Saccharomyces cerevisiae MMM1 – Maintenance of mitochondrial morphology protein 1

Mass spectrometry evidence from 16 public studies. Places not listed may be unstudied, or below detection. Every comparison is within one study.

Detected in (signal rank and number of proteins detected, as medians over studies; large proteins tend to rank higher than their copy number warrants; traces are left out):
  cultured cells: no. 2200 of 4000 (13 studies, middle half 1900 to 2700)

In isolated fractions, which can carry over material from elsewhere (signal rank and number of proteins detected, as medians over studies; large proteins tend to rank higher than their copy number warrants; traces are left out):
  cultured cells, ER membranes, Rtn1 immunoisolation: no. 230 of 1600 (1 study)
  cultured cells, ER membranes, Elo3 immunoisolation: no. 280 of 2100 (1 study)

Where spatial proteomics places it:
  endoplasmic reticulum: yeast cells

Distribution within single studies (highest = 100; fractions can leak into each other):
  fractions of cultured cells: ER membranes, Rtn1 immunoisolation 100, carbonate-washed membranes 15, crude membranes 6, whole 3

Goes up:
  rpn4 deletion vs wild type, both untreated, in wild-type Saccharomyces cerevisiae cells grown in SCD medium: 1.6× (n=4)

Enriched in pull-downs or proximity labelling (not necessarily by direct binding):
  intermembrane space APEX vs no APEX, wild type, in streptavidin pull-downs of biotinylated proteins from isolated mitochondria of Saccharomyces cerevisiae: quantified only in WT IMS-APEX (n=4)

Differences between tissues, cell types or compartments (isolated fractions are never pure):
  Elo3-isolated ER membranes vs whole cell lysate, in Saccharomyces cerevisiae cells expressing Elo3 bait grown in SCD complete medium: 36× higher (n=3)
  Rtn1-isolated ER membranes vs whole cell lysate, in Saccharomyces cerevisiae cells expressing Rtn1 bait grown in SCD complete medium: 28× higher (n=3)